**Schizosaccharomyces pombe cwf2 Pre-mRNA-splicing factor cwf2**

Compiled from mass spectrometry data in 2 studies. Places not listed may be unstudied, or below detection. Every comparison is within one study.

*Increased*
  thiamine (3 h, slp1 repression) vs no thiamine (3 h) — fission yeast p41-nmt1:slp1 cells grown in EMM — 1.6x (n=4)
  thiamine (4 h, slp1 repression) vs 0 h — fission yeast p41-nmt1:slp1 cells grown in EMM — 3.6x (n=4)
  thiamine (5 h, slp1 repression) vs 0 h — fission yeast p41-nmt1:slp1 cells grown in EMM — 4x (n=4)
  thiamine (6 h, slp1 repression) vs 0 h — fission yeast p41-nmt1:slp1 cells grown in EMM — 3.8x (n=4)

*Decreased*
  phosphate-free medium for 8 h vs before starvation — Schizosaccharomyces pombe whole-cell lysates — 1.3x
  phosphate-free medium for 12 h vs before starvation — Schizosaccharomyces pombe whole-cell lysates — 1.4x
  phosphate-free medium for 24 h vs before starvation — Schizosaccharomyces pombe whole-cell lysates — 1.4x